**Bacteroides thetaiotaomicron BT_2658 – Fimbrillin_C domain-containing protein**

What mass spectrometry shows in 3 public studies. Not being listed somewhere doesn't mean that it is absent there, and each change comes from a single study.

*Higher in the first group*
  outer membrane vesicles from cultures of Bacteroides thetaiotaomicron VPI-5482 | glucose-6-phosphate dehydrogenase (BT1221) deletion vs wild type | 14x (n=5)
  whole cells of Bacteroides thetaiotaomicron VPI-5482 | BT1221 (G6PDH) deletion vs wild type | 33x (n=6)
  whole cells of Bacteroides thetaiotaomicron VPI-5482 | rokA (glucokinase) deletion vs wild type | 21x (n=5)

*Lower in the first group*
  total membrane fraction of Bacteroides thetaiotaomicron VPI-5482 cultured anaerobically in rich medium | bamH deletion vs wild type | 3.1x (n=3)
  whole cells of Bacteroides thetaiotaomicron VPI-5482 | ppGpp0 in rokA deletion vs rokA deletion alone | 27x (n=5)